# peptidoglycan lytic exotransglycosylase (BCAL0403) in Burkholderia cenocepacia

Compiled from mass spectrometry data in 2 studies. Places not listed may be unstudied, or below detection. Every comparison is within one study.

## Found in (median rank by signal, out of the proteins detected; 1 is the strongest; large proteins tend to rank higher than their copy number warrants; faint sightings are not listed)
• cultured cells	#1900 of 3200 (2 studies, 1300 to 2500)

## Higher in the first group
• pglL deletion vs wild type — Burkholderia cenocepacia K56-2 whole cells grown in LB — 2.1x (n=5)
• OGC deletion vs wild type — Burkholderia cenocepacia K56-2 whole cells grown in LB — 2.1x (n=5)
• pglL and OGC double deletion vs wild type — Burkholderia cenocepacia K56-2 whole cells grown in LB — 2.1x (n=5)

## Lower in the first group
• pglL complemented vs pglL deletion — Burkholderia cenocepacia K56-2 whole cells grown in LB — 2x (n=5)